## Cyp39a1 – 24-hydroxycholesterol 7-alpha-hydroxylase, Mus musculus

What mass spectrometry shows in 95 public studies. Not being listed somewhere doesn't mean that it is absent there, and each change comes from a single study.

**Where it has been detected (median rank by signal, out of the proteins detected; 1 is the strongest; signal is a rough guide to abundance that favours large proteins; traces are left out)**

pancreas  no. 900 of 7000 (3 studies, 790 to 1100)
trachea  no. 630 of 1100 (1 study)
hepatocytes  no. 1700 of 7100 (2 studies, 1500 to 1800)
sciatic nerve  no. 2200 of 7000 (3 studies, 1700 to 4000)
bone marrow inflammatory monocytes  no. 2200 of 6700 (1 study)
reprogrammed hepatocytes  no. 1700 of 3800 (1 study)
liver  no. 2300 of 5500 (52 studies, middle half 1900 to 2900)
lung fibroblasts  no. 2600 of 7100 (1 study)
alveolar type 2 cells  no. 2000 of 3700 (1 study)
B16 cells  no. 2900 of 5600 (1 study)
colon epithelium (Mus musculus with Citrobacter rodentium)  no. 3100 of 6300 (1 study)
marginal zone B cells  no. 2800 of 4900 (1 study)
splenic marginal zone B cells  no. 2800 of 4900 (1 study)
GT1-7 cells  no. 2600 of 4200 (1 study)
dorsal root ganglion  no. 3800 of 7900 (3 studies, 3500 to 5400)
sperm  no. 2900 of 4200 (1 study)
lung  no. 3700 of 6600 (7 studies, 2300 to 4300)
colon epithelial cells  no. 3200 of 4700 (1 study)
embryonic fibroblasts  no. 4500 of 8000 (4 studies, 3200 to 6100)
intestinal epithelial cells  no. 4400 of 7300 (1 study)
fibroblasts  no. 4800 of 7900 (1 study)
blood myeloid cells  no. 4200 of 6000 (1 study)
kidney  no. 5600 of 11000 (1 study)
stomach  no. 4900 of 7700 (1 study)

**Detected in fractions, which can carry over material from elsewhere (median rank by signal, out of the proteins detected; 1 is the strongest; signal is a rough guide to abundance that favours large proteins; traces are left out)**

lung, integral membranes  no. 500 of 2200 (1 study)
lung, extracellular vesicles  no. 770 of 2600 (1 study)
liver, cytoplasm  no. 1800 of 6600 (1 study)

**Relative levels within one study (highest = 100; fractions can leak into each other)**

liver 100, kidney 61, brain 22

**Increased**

wild-type C. rodentium-attached cells (6 dpi) vs uninfected — EpCAM+ colonic epithelial cells sorted from distal colon of C57BL/6 mice — 1.4x (n=3)
CRM12 C. rodentium-attached cells (6 dpi) vs uninfected — EpCAM+ colonic epithelial cells sorted from distal colon of C57BL/6 mice — 1.7x (n=3)
wild-type Citrobacter rodentium infection vs uninfected — intestinal epithelial cells isolated from the colon of mice — 1.5x (n=2)
DEN-induced tumor vs saline-treated liver — mitochondria isolated from liver of adult C3H/HeJ mice — 7.8x (n=8)
DEN-induced tumor vs nontumor tissue of DEN-treated mice — mitochondria isolated from liver of adult C3H/HeJ mice — 2.5x (n=9)
Apc/Smad4 intestinal cancer cachexia vs wild-type littermates, males — liver of C57BL/6N-background mice — 1.4x (n=2)
CDAHFD vs regular chow — liver of mice — 1.6x (n=6)
CCl4 vs olive oil control — liver of male C57BL/6 mice — 2.7x (n=3)
liver-specific Lonp1 knockout vs wild type — liver of mice — 1.7x (n=3)
cold (5 °C) vs thermoneutral (30 °C), 3 weeks — liver of male C57BL/6J mice — 2x (n=8)
long-acting glucagon analogue vs vehicle, chow diet — liver of mice — 2.8x (n=4)
Lrrc58 knockdown vs scramble shRNA — liver of adult male C57BL/6J mice — 1.4x (n=7)
treadmill exercise training vs sedentary, both on a high-fat diet — liver of mice — 2x (n=8)
4 weeks vs 1 week of age — spleen of C57BL/6J mice — 1.7x (n=10)

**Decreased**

LPS and IL-4 (24 h) vs naive — CD19+ B cells sorted from lymph nodes of adult C57BL/6 mice — quantified only in naive (n=3)
anti-CD40 + IL-4 (40 h) vs naive — B cells purified from lymph nodes of adult C57BL/6 mice — quantified only in naive (n=3)
anti-IgM + anti-CD40 (40 h) vs naive — B cells purified from lymph nodes of adult C57BL/6 mice — quantified only in naive (n=3)
anti-IgM + anti-CD40 + IL-4 (40 h) vs naive — B cells purified from lymph nodes of adult C57BL/6 mice — quantified only in naive (n=3)
anti-IgM + IL-4 (40 h) vs naive — B cells purified from lymph nodes of adult C57BL/6 mice — quantified only in naive (n=3)
Compound 27 Elovl1 inhibitor (7 days) vs vehicle — membrane fraction of bone marrow cells from INR leukemic mice co-cultured with bone marrow endothelial cells — 2x (n=3)
C. rodentium-attached vs non-attached cells, wild-type infection at 6 dpi — EpCAM+ colonic epithelial cells sorted from distal colon of C57BL/6 mice — 1.4x (n=3)
treated vs untreated — distal colon of mice — 1.5x (n=8)
NPLC0393 vs no NPLC0393, both with CCl4 — liver of male C57BL/6 mice — 1.7x (n=3)
high-fat diet vs normal chow diet — liver of adult male C57BL/6J mice — 1.8x (n=2)
hepatocyte GR knockout vs GFP control, unfed at zeitgeber time 12 — liver of adult Nr3c1 fl/fl mice — 8x (n=6)
hepatocyte GR knockout vs GFP control, fed at zeitgeber time 18 — liver of adult Nr3c1 fl/fl mice — 7.5x (n=6)
bleomycin (21 days) vs PBS, in wild type — lung of adult C57BL/6J mice — 1.5x (n=3)
treated vs untreated — proximal colon of mice — 1.8x (n=8)
14-week-old vs 4-week-old females — sciatic nerve of C57BL/6J mice — 2.3x (n=3)
imiquimod with vehicle gel vs vehicle gel only — back skin of adult mice — 1.7x (n=6)

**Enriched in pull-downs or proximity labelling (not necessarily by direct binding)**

probe 3aa-labelled enrichment vs no-probe control — streptavidin enrichments from pieces of mouse liver incubated with clickable probes — 2x (n=6)
probe 3ha-labelled enrichment vs no-probe control — streptavidin enrichments from pieces of mouse liver incubated with clickable probes — 2x (n=6)

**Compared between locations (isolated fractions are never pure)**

kidney vs brain — Mus musculus — 2.8x higher (n=2)
kidney vs liver, ZT4 — Mus musculus nuclear extract — quantified only in Liver ZT4 (n=3)
kidney vs liver, ZT10 — Mus musculus nuclear extract — 11x lower (n=3)
liver vs brain — Mus musculus — 4.6x higher (n=2)
lung vs liver, ZT7 — Mus musculus nuclear extract — 2.4x lower (n=3)